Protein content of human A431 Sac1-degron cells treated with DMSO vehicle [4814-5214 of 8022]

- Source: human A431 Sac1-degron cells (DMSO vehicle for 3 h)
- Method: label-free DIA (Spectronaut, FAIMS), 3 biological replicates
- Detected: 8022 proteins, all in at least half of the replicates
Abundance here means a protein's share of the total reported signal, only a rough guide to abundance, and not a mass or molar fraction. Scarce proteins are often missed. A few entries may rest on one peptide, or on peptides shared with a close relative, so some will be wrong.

rank,symbol,protein id,protein,abundance (ppm)
4814,MED31,Q9Y3C7,Mediator of RNA polymerase II transcription subunit 31,12
4815,PTGR2,Q8N8N7,Prostaglandin reductase 2,12
4816,USP19,O94966,Ubiquitin carboxyl-terminal hydrolase 19,12
4817,ARHGEF16,Q5VV41,Rho guanine nucleotide exchange factor 16,12
4818,ASDURF,L0R819,ASNSD1 upstream open reading frame protein,12
4819,SARG,Q9BW04,Specifically androgen-regulated gene protein,12
4820,RSRC1,Q96IZ7,Serine/Arginine-related protein 53,12
4821,MED13,Q9UHV7,Mediator of RNA polymerase II transcription subunit 13,12
4822,CUEDC2,Q9H467,CUE domain-containing protein 2,12
4823,CEBPB,P17676,CCAAT/enhancer-binding protein beta,12
4824,TNPO2,O14787,Transportin-2,12
4825,ANXA8,P13928,Annexin A8,12
4826,NPR2,P20594,Atrial natriuretic peptide receptor 2,12
4827,NXPH2,O95156,Neurexophilin-2,12
4828,GHDC,Q8N2G8,GH3 domain-containing protein,12
4829,MYLK,Q15746,"Myosin light chain kinase, smooth muscle",12
4830,PGBD5,Q8N414,PiggyBac transposable element-derived protein 5,12
4831,SPC25,Q9HBM1,Kinetochore protein Spc25,12
4832,RFC1,P35251,Replication factor C subunit 1,12
4833,CDC6,Q99741,Cell division control protein 6 homolog,12
4834,LRP8,Q14114,Low-density lipoprotein receptor-related protein 8,12
4835,TMEM177,Q53S58,Transmembrane protein 177,12
4836,TMEM167A,Q8TBQ9,Protein kish-A,12
4837,MLST8,Q9BVC4,Target of rapamycin complex subunit LST8,12
4838,SEC61G,P60059,Protein transport protein Sec61 subunit gamma,12
4839,HAUS4,Q9H6D7,HAUS augmin-like complex subunit 4,12
4840,ARHGEF5,Q12774,Rho guanine nucleotide exchange factor 5,12
4841,MAP2K4,P45985,Dual specificity mitogen-activated protein kinase kinase 4,12
4842,MTSS1,O43312,Protein MTSS 1,12
4843,MRFAP1,Q9Y605,MORF4 family-associated protein 1,12
4844,ADO,Q96SZ5,2-aminoethanethiol dioxygenase,12
4845,ASPSCR1,Q9BZE9,Tether containing UBX domain for GLUT4,12
4846,C1orf198,Q9H425,Uncharacterized protein C1orf198,12
4847,C2CD5,Q86YS7,C2 domain-containing protein 5,12
4848,ESCO1,Q5FWF5,N-acetyltransferase ESCO1,12
4849,BIRC5,O15392,Baculoviral IAP repeat-containing protein 5,12
4850,Q9UFV3,Q9UFV3,Putative uncharacterized protein DKFZp434L187,12
4851,PDZD8,Q8NEN9,PDZ domain-containing protein 8,12
4852,ATF2,P15336,Cyclic AMP-dependent transcription factor ATF-2,12
4853,VPS36,Q86VN1,Vacuolar protein-sorting-associated protein 36,12
4854,THUMPD1,Q9NXG2,THUMP domain-containing protein 1,12
4855,BIN3,Q9NQY0,Bridging integrator 3,12
4856,FXYD3,Q14802,FXYD domain-containing ion transport regulator 3,12
4857,SYTL1,Q8IYJ3,Synaptotagmin-like protein 1,12
4858,CCDC25,Q86WR0,Coiled-coil domain-containing protein 25,12
4859,KNTC1,P50748,Kinetochore-associated protein 1,12
4860,NDUFB8,O95169,"NADH dehydrogenase [ubiquinone] 1 beta subcomplex subunit 8, mitochondrial",12
4861,GNG10,P50151,Guanine nucleotide-binding protein G(I)/G(S)/G(O) subunit gamma-10,12
4862,IMPA1,P29218,Inositol monophosphatase 1,12
4863,CNIH4,Q9P003,Protein cornichon homolog 4,12
4864,PSMG3,Q9BT73,Proteasome assembly chaperone 3,12
4865,POLR1H,Q9P1U0,DNA-directed RNA polymerase I subunit RPA12,12
4866,TSPAN13,O95857,Tetraspanin-13,12
4867,ACTR8,Q9H981,Actin-related protein 8,12
4868,PPP2R3A,Q06190,Serine/threonine-protein phosphatase 2A regulatory subunit B'' subunit alpha,12
4869,MEGF8,Q7Z7M0,Multiple epidermal growth factor-like domains protein 8,12
4870,ERCC1,P07992,DNA excision repair protein ERCC-1,12
4871,NCAPD3,P42695,Condensin-2 complex subunit D3,12
4872,DRAM2,Q6UX65,DNA damage-regulated autophagy modulator protein 2,12
4873,CENPM,Q9NSP4,Centromere protein M,12
4874,PIGK,Q92643,GPI-anchor transamidase,12
4875,NF2,P35240,Merlin,12
4876,TRIM27,P14373,Zinc finger protein RFP,12
4877,FARS2,O95363,"Phenylalanine--tRNA ligase, mitochondrial",12
4878,GSK3A,P49840,Glycogen synthase kinase-3 alpha,12
4879,EBAG9,O00559,Receptor-binding cancer antigen expressed on SiSo cells,12
4880,POLR2D,O15514,DNA-directed RNA polymerase II subunit RPB4,12
4881,DDI2,Q5TDH0,Protein DDI1 homolog 2,12
4882,FAM111B,Q6SJ93,Serine protease FAM111B,12
4883,EFNA5,P52803,Ephrin-A5,12
4884,LYSMD2,Q8IV50,LysM and putative peptidoglycan-binding domain-containing protein 2,12
4885,TCEAL1,Q15170,Transcription elongation factor A protein-like 1,12
4886,CCDC40,Q4G0X9,Coiled-coil domain-containing protein 40,12
4887,PCCA,P05165,"Propionyl-CoA carboxylase alpha chain, mitochondrial",12
4888,SMYD5,Q6GMV2,Protein-lysine N-trimethyltransferase SMYD5,12
4889,SLC12A4,Q9UP95,Solute carrier family 12 member 4,12
4890,PARS2,Q7L3T8,"Probable proline--tRNA ligase, mitochondrial",12
4891,BAG4,O95429,BAG family molecular chaperone regulator 4,12
4892,ITPK1,Q13572,Inositol-tetrakisphosphate 1-kinase,12
4893,PRPF18,Q99633,Pre-mRNA-splicing factor 18,12
4894,PDSS1,Q5T2R2,All trans-polyprenyl-diphosphate synthase PDSS1,12
4895,ARMCX3,Q9UH62,Armadillo repeat-containing X-linked protein 3,12
4896,EML3,Q32P44,Echinoderm microtubule-associated protein-like 3,12
4897,VPS51,Q9UID3,Vacuolar protein sorting-associated protein 51 homolog,12
4898,PITHD1,Q9GZP4,PITH domain-containing protein 1,12
4899,RHOA,P61586,Transforming protein RhoA,12
4900,LGALS8,O00214,Galectin-8,12
4901,IFT22,Q9H7X7,Intraflagellar transport protein 22 homolog,12
4902,PLK1,P53350,Serine/threonine-protein kinase PLK1,12
4903,DCTD,P32321,Deoxycytidylate deaminase,12
4904,MTPN,P58546,Myotrophin,12
4905,CHUK,O15111,Inhibitor of nuclear factor kappa-B kinase subunit alpha,12
4906,C6orf47,O95873,Uncharacterized protein C6orf47,12
4907,STIMATE,Q86TL2,Store-operated calcium entry regulator STIMATE,12
4908,USE1,Q9NZ43,Vesicle transport protein USE1,12
4909,TMEM50A,O95807,Transmembrane protein 50A,12
4910,WDR4,P57081,tRNA (guanine-N(7)-)-methyltransferase non-catalytic subunit WDR4,12
4911,DHDDS,Q86SQ9,Dehydrodolichyl diphosphate synthase complex subunit DHDDS,12
4912,INO80E,Q8NBZ0,INO80 complex subunit E,12
4913,CDCA7L,Q96GN5,Cell division cycle-associated 7-like protein,12
4914,COMMD9,Q9P000,COMM domain-containing protein 9,12
4915,ANKZF1,Q9H8Y5,tRNA endonuclease ANKZF1,12
4916,MICU2,Q8IYU8,"Calcium uptake protein 2, mitochondrial",12
4917,SZRD1,Q7Z422,SUZ RNA-binding domain-containing,12
4918,GIT2,Q14161,ARF GTPase-activating protein GIT2,12
4919,GOLM2,Q6P4E1,Protein GOLM2,12
4920,GGA1,Q9UJY5,ADP-ribosylation factor-binding protein GGA1,12
4921,NECAP2,Q9NVZ3,Adaptin ear-binding coat-associated protein 2,12
4922,FPGS,Q05932,"Folylpolyglutamate synthase, mitochondrial",12
4923,GPR89A/GPR89B,B7ZAQ6,Golgi pH regulator A,12
4924,AKT1S1,Q96B36,Proline-rich AKT1 substrate 1,12
4925,PCBD2,Q9H0N5,Pterin-4-alpha-carbinolamine dehydratase 2,12
4926,TMED3,Q9Y3Q3,Transmembrane emp24 domain-containing protein 3,12
4927,CWC25,Q9NXE8,Pre-mRNA-splicing factor CWC25 homolog,12
4928,RND3,P61587,Rho-related GTP-binding protein RhoE,12
4929,VAMP2,P63027,Vesicle-associated membrane protein 2,12
4930,NFYA,P23511,Nuclear transcription factor Y subunit alpha,12
4931,UBQLN1,Q9UMX0,Ubiquilin-1,12
4932,PRAG1,Q86YV5,Inactive tyrosine-protein kinase PRAG1,12
4933,CCNC,P24863,Cyclin-C,12
4934,ATRIP,Q8WXE1,ATR-interacting protein,12
4935,SKIC3,Q6PGP7,Superkiller complex protein 3,12
4936,EIF4ENIF1,Q9NRA8,Eukaryotic translation initiation factor 4E transporter,12
4937,CAMK2D,Q13557,Calcium/calmodulin-dependent protein kinase type II subunit delta,12
4938,STBD1,O95210,Starch-binding domain-containing protein 1,11
4939,SLC6A8,P48029,Sodium- and chloride-dependent creatine transporter 1,11
4940,LPCAT4,Q643R3,Lysophospholipid acyltransferase LPCAT4,11
4941,CRCP,O75575,DNA-directed RNA polymerase III subunit RPC9,11
4942,VEZF1,Q14119,Vascular endothelial zinc finger 1,11
4943,LAMA5,O15230,Laminin subunit alpha-5,11
4944,FOCAD,Q5VW36,Focadhesin,11
4945,TPRG1L,Q5T0D9,Tumor protein p63-regulated gene 1-like protein,11
4946,BECN1,Q14457,Beclin-1,11
4947,USP13,Q92995,Ubiquitin carboxyl-terminal hydrolase 13,11
4948,QSER1,Q2KHR3,Glutamine and serine-rich protein 1,11
4949,PNPLA6,Q8IY17,Patatin-like phospholipase domain-containing protein 6,11
4950,MFSD1,Q9H3U5,Lysosomal dipeptide transporter MFSD1,11
4951,RAD23A,P54725,UV excision repair protein RAD23 homolog A,11
4952,ELFN1,P0C7U0,Protein ELFN1,11
4953,TMA7,Q9Y2S6,Translation machinery-associated protein 7,11
4954,SON,P18583,Protein SON,11
4955,FBXL6,Q8N531,F-box/LRR-repeat protein 6,11
4956,SLC25A17,O43808,Peroxisomal membrane protein PMP34,11
4957,CYTH3,O43739,Cytohesin-3,11
4958,IRAK1,P51617,Interleukin-1 receptor-associated kinase 1,11
4959,TMEM39A,Q9NV64,Transmembrane protein 39A,11
4960,MAN2A2,P49641,Alpha-mannosidase 2x,11
4961,CMTM6,Q9NX76,CKLF-like MARVEL transmembrane domain-containing protein 6,11
4962,SNX33,Q8WV41,Sorting nexin-33,11
4963,ZNF644,Q9H582,Zinc finger protein 644,11
4964,TSPAN6,O43657,Tetraspanin-6,11
4965,IFT172,Q9UG01,Intraflagellar transport protein 172 homolog,11
4966,ZZEF1,O43149,Zinc finger ZZ-type and EF-hand domain-containing protein 1,11
4967,DOT1L,Q8TEK3,"Histone-lysine N-methyltransferase, H3 lysine-79 specific",11
4968,DPP9,Q86TI2,Dipeptidyl peptidase 9,11
4969,UBIAD1,Q9Y5Z9,UbiA prenyltransferase domain-containing protein 1,11
4970,TNK2,Q07912,Activated CDC42 kinase 1,11
4971,YTHDC2,Q9H6S0,3'-5' RNA helicase YTHDC2,11
4972,TRMT1L,Q7Z2T5,tRNA (guanine(27)-N(2))-dimethyltransferase,11
4973,ING3,Q9NXR8,Inhibitor of growth protein 3,11
4974,TTC13,Q8NBP0,Tetratricopeptide repeat protein 13,11
4975,MED28,Q9H204,Mediator of RNA polymerase II transcription subunit 28,11
4976,UBR1,Q8IWV7,E3 ubiquitin-protein ligase UBR1,11
4977,TMEM209,Q96SK2,Transmembrane protein 209,11
4978,ALKBH1,Q13686,Nucleic acid dioxygenase ALKBH1,11
4979,SPINDOC,Q9BUA3,Spindlin interactor and repressor of chromatin-binding protein,11
4980,CSNK1E,P49674,Casein kinase I isoform epsilon,11
4981,SIRT2,Q8IXJ6,NAD-dependent protein deacetylase sirtuin-2,11
4982,KANK2,Q63ZY3,KN motif and ankyrin repeat domain-containing protein 2,11
4983,MAPDA,Q6DHV7,N6-Methyl-AMP deaminase,11
4984,CHCHD7,Q9BUK0,Coiled-coil-helix-coiled-coil-helix domain-containing protein 7,11
4985,PRPF39,Q86UA1,Pre-mRNA-processing factor 39,11
4986,UBXN2A,P68543,UBX domain-containing protein 2A,11
4987,FRK,P42685,Tyrosine-protein kinase FRK,11
4988,DPAGT1,Q9H3H5,UDP-N-acetylglucosamine--dolichyl-phosphate N-acetylglucosaminephosphotransferase,11
4989,PTP4A2,Q12974,Protein tyrosine phosphatase type IVA 2,11
4990,ANKRD50,Q9ULJ7,Ankyrin repeat domain-containing protein 50,11
4991,MAD2L2,Q9UI95,Mitotic spindle assembly checkpoint protein MAD2B,11
4992,PLEKHA3,Q9HB20,Pleckstrin homology domain-containing family A member 3,11
4993,CEP41,Q9BYV8,Centrosomal protein of 41 kDa,11
4994,ARMH3,Q5T2E6,Armadillo-like helical domain-containing protein 3,11
4995,ABHD17A,Q96GS6,Alpha/beta hydrolase domain-containing protein 17A,11
4996,SERINC1,Q9NRX5,Serine incorporator 1,11
4997,MACO1,Q8N5G2,Macoilin,11
4998,SUV39H2,Q9H5I1,Histone-lysine N-methyltransferase SUV39H2,11
4999,UQCC6,Q69YU5,Ubiquinol-cytochrome c reductase complex assembly factor 6,11
5000,CDK10,Q15131,Cyclin-dependent kinase 10,11
5001,AFG2B,Q9BVQ7,ATPase family gene 2 protein homolog B,11
5002,EFNB1,P98172,Ephrin-B1,11
5003,KIAA0319L,Q8IZA0,Dyslexia-associated protein KIAA0319-like protein,11
5004,TSPAN15,O95858,Tetraspanin-15,11
5005,GTF2E1,P29083,General transcription factor IIE subunit 1,11
5006,NFYC,Q13952,Nuclear transcription factor Y subunit gamma,11
5007,PFDN4,Q9NQP4,Prefoldin subunit 4,11
5008,DSN1,Q9H410,Kinetochore-associated protein DSN1 homolog,11
5009,RTN3,O95197,Reticulon-3,11
5010,NUBPL,Q8TB37,Iron-sulfur cluster transfer protein NUBPL,11
5011,SEC22A,Q96IW7,Vesicle-trafficking protein SEC22a,11
5012,COX15,Q7KZN9,Heme A synthase COX15,11
5013,QDPR,P09417,Dihydropteridine reductase,11
5014,SMTN,P53814,Smoothelin,11
5015,B3GNT3,Q9Y2A9,"N-acetyllactosaminide beta-1,3-N-acetylglucosaminyltransferase 3",11
5016,PRPSAP1,Q14558,Phosphoribosyl pyrophosphate synthase-associated protein 1,11
5017,SACM1L,Q9NTJ5,Phosphatidylinositol-3-phosphatase SAC1,11
5018,LIPE,Q05469,Hormone-sensitive lipase,11
5019,TP53BP2,Q13625,Apoptosis-stimulating of p53 protein 2,11
5020,GALNT1,Q10472,Polypeptide N-acetylgalactosaminyltransferase 1,11
5021,MEX3D,Q86XN8,RNA-binding protein MEX3D,11
5022,ELF3,P78545,ETS-related transcription factor Elf-3,11
5023,CORO7,P57737,Coronin-7,11
5024,KLC1,Q07866,Kinesin light chain 1,11
5025,FOXC1,Q12948,Forkhead box protein C1,11
5026,DPH5,Q9H2P9,Diphthine methyl ester synthase,11
5027,SLC35D1,Q9NTN3,Nucleotide sugar transporter SLC35D1,11
5028,IFT122,Q9HBG6,Intraflagellar transport protein 122 homolog,11
5029,ORC6,Q9Y5N6,Origin recognition complex subunit 6,11
5030,TSPAN14,Q8NG11,Tetraspanin-14,11
5031,NCS1,P62166,Neuronal calcium sensor 1,11
5032,LCMT1,Q9UIC8,Leucine carboxyl methyltransferase 1,11
5033,POLR3F,Q9H1D9,DNA-directed RNA polymerase III subunit RPC6,11
5034,TNRC6B,Q9UPQ9,Trinucleotide repeat-containing gene 6B protein,11
5035,DHX57,Q6P158,Putative ATP-dependent RNA helicase DHX57,11
5036,MRM2,Q9UI43,"rRNA methyltransferase 2, mitochondrial",11
5037,EPHA1,P21709,Ephrin type-A receptor 1,11
5038,CRIPT,Q9P021,Cysteine-rich PDZ-binding protein,11
5039,CCNDBP1,O95273,Cyclin-D1-binding protein 1,11
5040,SENP5,Q96HI0,Sentrin-specific protease 5,11
5041,PHF8,Q9UPP1,Histone lysine demethylase PHF8,11
5042,NMNAT1,Q9HAN9,Nicotinamide/nicotinic acid mononucleotide adenylyltransferase 1,11
5043,CLCA1,A8K7I4,Calcium-activated chloride channel regulator 1,11
5044,DUSP12,Q9UNI6,Dual specificity protein phosphatase 12,11
5045,EFL1,Q7Z2Z2,Elongation factor-like GTPase 1,11
5046,ADGRF1,Q5T601,Adhesion G-protein coupled receptor F1,11
5047,ALDH1L2,Q3SY69,Mitochondrial 10-formyltetrahydrofolate dehydrogenase,11
5048,HSP90AB3P,Q58FF7,Putative heat shock protein HSP 90-beta-3,11
5049,MRPL30,Q8TCC3,Large ribosomal subunit protein uL30m,11
5050,AFG2A,Q8NB90,ATPase family gene 2 protein homolog A,11
5051,L3MBTL3,Q96JM7,Lethal(3)malignant brain tumor-like protein 3,11
5052,FYCO1,Q9BQS8,FYVE and coiled-coil domain-containing protein 1,11
5053,TMUB2,Q71RG4,Transmembrane and ubiquitin-like domain-containing protein 2,11
5054,TBC1D24,Q9ULP9,TBC1 domain family member 24,11
5055,TNRC6A,Q8NDV7,Trinucleotide repeat-containing gene 6A protein,11
5056,CALCOCO1,Q9P1Z2,Calcium-binding and coiled-coil domain-containing protein 1,11
5057,RGS19,P49795,Regulator of G-protein signaling 19,11
5058,BMP2K,Q9NSY1,BMP-2-inducible protein kinase,11
5059,ANTXR1,Q9H6X2,Anthrax toxin receptor 1,11
5060,PECR,Q9BY49,Peroxisomal trans-2-enoyl-CoA reductase,11
5061,GABARAPL2,P60520,Gamma-aminobutyric acid receptor-associated protein-like 2,11
5062,TMEM106B,Q9NUM4,Transmembrane protein 106B,11
5063,GPS2,Q13227,G protein pathway suppressor 2,11
5064,ZNF281,Q9Y2X9,Zinc finger protein 281,11
5065,WASHC3,Q9Y3C0,WASH complex subunit 3,11
5066,AP1S1,P61966,AP-1 complex subunit sigma-1A,11
5067,AVL9,Q8NBF6,Late secretory pathway protein AVL9 homolog,11
5068,CENPH,Q9H3R5,Centromere protein H,11
5069,XPC,Q01831,DNA repair protein complementing XP-C cells,11
5070,CFAP298,P57076,Cilia- and flagella-associated protein 298,11
5071,USP34,Q70CQ2,Ubiquitin carboxyl-terminal hydrolase 34,11
5072,CTDSP1,Q9GZU7,Carboxy-terminal domain RNA polymerase II polypeptide A small phosphatase 1,11
5073,CARD10,Q9BWT7,Caspase recruitment domain-containing protein 10,11
5074,SELENOS,Q9BQE4,Selenoprotein S,11
5075,ZZZ3,Q8IYH5,ZZ-type zinc finger-containing protein 3,11
5076,UBE2J1,Q9Y385,Ubiquitin-conjugating enzyme E2 J1,11
5077,STX6,O43752,Syntaxin-6,11
5078,RPP21,Q9H633,Ribonuclease P protein subunit p21,11
5079,GGCX,P38435,Vitamin K-dependent gamma-carboxylase,11
5080,ARHGEF11,O15085,Rho guanine nucleotide exchange factor 11,11
5081,TMEM245,Q9H330,Transmembrane protein 245,11
5082,ABRACL,Q9P1F3,Costars family protein ABRACL,11
5083,HCLS1,P14317,Hematopoietic lineage cell-specific protein,11
5084,NAALADL2,Q58DX5,Inactive N-acetylated-alpha-linked acidic dipeptidase-like protein 2,11
5085,CBY2,Q8NA61,Protein chibby homolog 2,11
5086,DBI,P07108,Acyl-CoA-binding protein,11
5087,HMOX1,P09601,Heme oxygenase 1,11
5088,MTRF1,O75570,"Peptide chain release factor 1, mitochondrial",11
5089,CIC,Q96RK0,Protein capicua homolog,11
5090,SC5D,O75845,Lathosterol oxidase,11
5091,TIMM17B,O60830,Mitochondrial import inner membrane translocase subunit Tim17-B,11
5092,EXOC6B,Q9Y2D4,Exocyst complex component 6B,11
5093,TNFAIP3,P21580,Tumor necrosis factor alpha-induced protein 3,11
5094,CAMKK2,Q96RR4,Calcium/calmodulin-dependent protein kinase kinase 2,11
5095,TLK2,Q86UE8,Serine/threonine-protein kinase tousled-like 2,11
5096,TMEM161A,Q9NX61,Transmembrane protein 161A,11
5097,CLSTN1,O94985,Calsyntenin-1,11
5098,RASSF7,Q02833,Ras association domain-containing protein 7,11
5099,TMEM38B,Q9NVV0,Trimeric intracellular cation channel type B,11
5100,SEPHS2,Q99611,"Selenide, water dikinase 2",11
5101,PCYT2,Q99447,Ethanolamine-phosphate cytidylyltransferase,11
5102,CXorf38,Q8TB03,Uncharacterized protein CXorf38,10
5103,RABEP1,Q15276,Rab GTPase-binding effector protein 1,10
5104,MT-ND4,P03905,NADH-ubiquinone oxidoreductase chain 4,10
5105,KXD1,Q9BQD3,KxDL motif-containing protein 1,10
5106,ERC1,Q8IUD2,ELKS/Rab6-interacting/CAST family member 1,10
5107,EEF1A2,Q05639,Elongation factor 1-alpha 2,10
5108,TEX2,Q8IWB9,Testis-expressed protein 2,10
5109,GLUD2,P49448,"Glutamate dehydrogenase 2, mitochondrial",10
5110,REEP3,Q6NUK4,Receptor expression-enhancing protein 3,10
5111,ZBTB32,Q9Y2Y4,Zinc finger and BTB domain-containing protein 32,10
5112,MYL6B,P14649,Myosin light chain 6B,10
5113,IFFO2,Q5TF58,Intermediate filament family orphan 2,10
5114,CHKA,P35790,Choline kinase alpha,10
5115,PCNX3,Q9H6A9,Pecanex-like protein 3,10
5116,GPAT4,Q86UL3,Glycerol-3-phosphate acyltransferase 4,10
5117,PRKCD,Q05655,Protein kinase C delta type,10
5118,MAP2K7,O14733,Dual specificity mitogen-activated protein kinase kinase 7,10
5119,MT-CYB,P00156,Cytochrome b,10
5120,NFRKB,Q6P4R8,Nuclear factor related to kappa-B-binding protein,10
5121,UBE2R2,Q712K3,Ubiquitin-conjugating enzyme E2 R2,10
5122,SNX30,Q5VWJ9,Sorting nexin-30,10
5123,TAP1,Q03518,Antigen peptide transporter 1,10
5124,REL,Q04864,Proto-oncogene c-Rel,10
5125,MRPL57,Q9BQC6,Large ribosomal subunit protein mL63,10
5126,ORC1,Q13415,Origin recognition complex subunit 1,10
5127,PATL1,Q86TB9,Protein PAT1 homolog 1,10
5128,BPTF,Q12830,Nucleosome-remodeling factor subunit BPTF,10
5129,ACAP2,Q15057,"Arf-GAP with coiled-coil, ANK repeat and PH domain-containing protein 2",10
5130,HSPG2,P98160,Basement membrane-specific heparan sulfate proteoglycan core protein,10
5131,ZC3H3,Q8IXZ2,Zinc finger CCCH domain-containing protein 3,10
5132,ALG12,Q9BV10,"Dol-P-Man:Man(7)GlcNAc(2)-PP-Dol alpha-1,6-mannosyltransferase",10
5133,PPP1R2,P41236,Protein phosphatase inhibitor 2,10
5134,GNA12,Q03113,Guanine nucleotide-binding protein subunit alpha-12,10
5135,LIN54,Q6MZP7,Protein lin-54 homolog,10
5136,GULP1,Q9UBP9,PTB domain-containing engulfment adapter protein 1,10
5137,STK10,O94804,Serine/threonine-protein kinase 10,10
5138,FHIP1A,Q05DH4,FHF complex subunit HOOK-interacting protein 1A,10
5139,DNMBP,Q6XZF7,Dynamin-binding protein,10
5140,ZHX1,Q9UKY1,Zinc fingers and homeoboxes protein 1,10
5141,PLPP6,Q8IY26,Polyisoprenoid diphosphate/phosphate phosphohydrolase PLPP6,10
5142,FZD7,O75084,Frizzled-7,10
5143,RLIM,Q9NVW2,E3 ubiquitin-protein ligase RLIM,10
5144,PPP1R26,Q5T8A7,Protein phosphatase 1 regulatory subunit 26,10
5145,FAM234A,Q9H0X4,Protein FAM234A,10
5146,EPHX4,Q8IUS5,Epoxide hydrolase 4,10
5147,AEBP2,Q6ZN18,Zinc finger protein AEBP2,10
5148,PTPN13,Q12923,Tyrosine-protein phosphatase non-receptor type 13,10
5149,CCDC127,Q96BQ5,Coiled-coil domain-containing protein 127,10
5150,MAFG,O15525,Transcription factor MafG,10
5151,ST3GAL1,Q11201,"CMP-N-acetylneuraminate-beta-galactosamide-alpha-2,3-sialyltransferase 1",10
5152,STAMBPL1,Q96FJ0,AMSH-like protease,10
5153,MT-CO1,P00395,Cytochrome c oxidase subunit 1,10
5154,DIS3L2,Q8IYB7,DIS3-like exonuclease 2,10
5155,CEP170,Q5SW79,Centrosomal protein of 170 kDa,10
5156,SNX11,Q9Y5W9,Sorting nexin-11,10
5157,SMIM26,A0A096LP01,Small integral membrane protein 26,10
5158,ZFP36L1,Q07352,mRNA decay activator protein ZFP36L1,10
5159,EXTL2,Q9UBQ6,Exostosin-like 2,10
5160,ENOPH1,Q9UHY7,Enolase-phosphatase E1,10
5161,GNB1L,Q9BYB4,Guanine nucleotide-binding protein subunit beta-like protein 1,10
5162,WWP1,Q9H0M0,NEDD4-like E3 ubiquitin-protein ligase WWP1,10
5163,MED26,O95402,Mediator of RNA polymerase II transcription subunit 26,10
5164,IQCE,Q6IPM2,IQ domain-containing protein E,10
5165,POF1B,Q8WVV4,Protein POF1B,10
5166,MARCHF5,Q9NX47,E3 ubiquitin-protein ligase MARCHF5,10
5167,NDE1,Q9NXR1,Nuclear distribution protein nudE homolog 1,10
5168,VPS53,Q5VIR6,Vacuolar protein sorting-associated protein 53 homolog,10
5169,ACD,Q96AP0,Adrenocortical dysplasia protein homolog,10
5170,SCLY,Q96I15,Selenocysteine lyase,10
5171,WDR6,Q9NNW5,tRNA (34-2'-O)-methyltransferase regulator WDR6,10
5172,PLEKHF2,Q9H8W4,Pleckstrin homology domain-containing family F member 2,10
5173,RNPC3,Q96LT9,RNA-binding region-containing protein 3,10
5174,CYP20A1,Q6UW02,Cytochrome P450 20A1,10
5175,IDI1,Q13907,Isopentenyl-diphosphate Delta-isomerase 1,10
5176,TMBIM6,P55061,Bax inhibitor 1,10
5177,HMG20B,Q9P0W2,SWI/SNF-related matrix-associated actin-dependent regulator of chromatin subfamily E member 1-related,10
5178,KLF16,Q9BXK1,Krueppel-like factor 16,10
5179,DCUN1D3,Q8IWE4,DCN1-like protein 3,10
5180,AAGAB,Q6PD74,Alpha- and gamma-adaptin-binding protein p34,10
5181,VRK2,Q86Y07,Serine/threonine-protein kinase VRK2,10
5182,EDEM2,Q9BV94,ER degradation-enhancing alpha-mannosidase-like protein 2,10
5183,TBC1D12,O60347,TBC1 domain family member 12,10
5184,FIS1,Q9Y3D6,Mitochondrial fission 1 protein,10
5185,ZPR1,O75312,Zinc finger protein ZPR1,9.9
5186,ELOVL7,A1L3X0,Very long chain fatty acid elongase 7,9.9
5187,HSPA12B,Q96MM6,Heat shock 70 kDa protein 12B,9.9
5188,GBE1,Q04446,"1,4-alpha-glucan-branching enzyme",9.9
5189,SDHD,O14521,"Succinate dehydrogenase [ubiquinone] cytochrome b small subunit, mitochondrial",9.9
5190,OXA1L,Q15070,Mitochondrial inner membrane protein OXA1L,9.9
5191,MED21,Q13503,Mediator of RNA polymerase II transcription subunit 21,9.9
5192,PEDS1,A5PLL7,Plasmanylethanolamine desaturase 1,9.9
5193,IKBKG,Q9Y6K9,NF-kappa-B essential modulator,9.9
5194,MGRN1,O60291,E3 ubiquitin-protein ligase MGRN1,9.9
5195,CPPED1,Q9BRF8,Serine/threonine-protein phosphatase CPPED1,9.9
5196,RIPK1,Q13546,Receptor-interacting serine/threonine-protein kinase 1,9.9
5197,SMAD4,Q13485,Mothers against decapentaplegic homolog 4,9.9
5198,OPTN,Q96CV9,Optineurin,9.9
5199,MEF2D,Q14814,Myocyte-specific enhancer factor 2D,9.9
5200,GRB7,Q14451,Growth factor receptor-bound protein 7,9.9
5201,STIM1,Q13586,Stromal interaction molecule 1,9.9
5202,AKAP13,Q12802,A-kinase anchor protein 13,9.8
5203,PCDH11X/PCDH11Y,Q9BZA7,Protocadherin-11 X-linked,9.8
5204,OXSM,Q9NWU1,"3-oxoacyl-[acyl-carrier-protein] synthase, mitochondrial",9.8
5205,ARNT,P27540,Aryl hydrocarbon receptor nuclear translocator,9.8
5206,NTPCR,Q9BSD7,Cancer-related nucleoside-triphosphatase,9.8
5207,MYO5A,Q9Y4I1,Unconventional myosin-Va,9.8
5208,TBC1D2B,Q9UPU7,TBC1 domain family member 2B,9.8
5209,MBOAT1,Q6ZNC8,Membrane-bound glycerophospholipid O-acyltransferase 1,9.8
5210,FRYL,O94915,Protein furry homolog-like,9.8
5211,FBLN1,P23142,Fibulin-1,9.8
5212,C18orf21,Q32NC0,UPF0711 protein C18orf21,9.8
5213,RGP1,Q92546,RAB6A-GEF complex partner protein 2,9.8
5214,PYURF,Q96I23,"Protein preY, mitochondrial",9.8